**CIAPIN1 – Anamorsin homolog in Drosophila melanogaster [Q9V3Y2]**

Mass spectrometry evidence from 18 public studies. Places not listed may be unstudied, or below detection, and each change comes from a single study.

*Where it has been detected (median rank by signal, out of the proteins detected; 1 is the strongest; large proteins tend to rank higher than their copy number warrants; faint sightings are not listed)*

- prepupa	no. 1200 of 6900 (1 study)
- testis	no. 1100 of 5700 (1 study)
- embryo	no. 680 of 1600 (1 study)
- preblastoderm embryo extract	no. 900 of 2500 (1 study)
- S2R+ cells	no. 1200 of 4200 (1 study)
- S2 cells (Drosophila melanogaster with Cricket paralysis virus)	no. 720 of 1400 (1 study)
- S2 cells	no. 740 of 1400 (1 study)
- larva	no. 1600 of 5100 (2 studies)
- whole body	no. 1400 of 3100 (3 studies, 990 to 1800)
- head	no. 1800 of 5300 (3 studies, 1800 to 2000)
- midgut	no. 1500 of 2400 (1 study)

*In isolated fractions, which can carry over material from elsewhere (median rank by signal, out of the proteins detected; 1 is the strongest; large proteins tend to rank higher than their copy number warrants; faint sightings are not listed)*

- ovarian somatic cells, chromatin	no. 130 of 690 (1 study)
- L2-4 cells, cytoplasm	no. 640 of 3300 (1 study)

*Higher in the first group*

- P. entomophila infection (6 h) vs uninfected — dissected guts of adult male Drosophila melanogaster — 1.6x (n=5)
- P. entomophila infection (16 h) vs uninfected — dissected guts of adult male Drosophila melanogaster — 1.8x (n=5)
- P. entomophila infection (16 h) vs uninfected — dissected guts of adult female Drosophila melanogaster — 2.1x (n=5)
- 0 h RPF vs -4 h RPF — midguts of w1118 Drosophila melanogaster animals — 1.5x (n=4)
- RpS3 heterozygous mutant vs wild type — wing imaginal discs of third-instar larvae of Drosophila melanogaster — 1.8x (n=3)

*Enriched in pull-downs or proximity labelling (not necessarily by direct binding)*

- cytosolic V5-TurboID vs lacZ without TurboID — NeutrAvidin pull-downs of biotinylated proteins from fat body of Drosophila melanogaster larvae 6 h after wing imaginal disc ablation — 46x (n=3)
- cytosolic V5-TurboID vs lacZ without TurboID — NeutrAvidin pull-downs of biotinylated proteins from fat body of non-ablated Drosophila melanogaster larvae, sampled at the 0 h time point — quantified only in cytosolic V5-TurboID (n=3)
- Golgi Mgat2-TurboID vs lacZ without TurboID — NeutrAvidin pull-downs of biotinylated proteins from fat body of non-ablated Drosophila melanogaster larvae, sampled at the 6 h time point — quantified only in Golgi Mgat2-TurboID (n=3)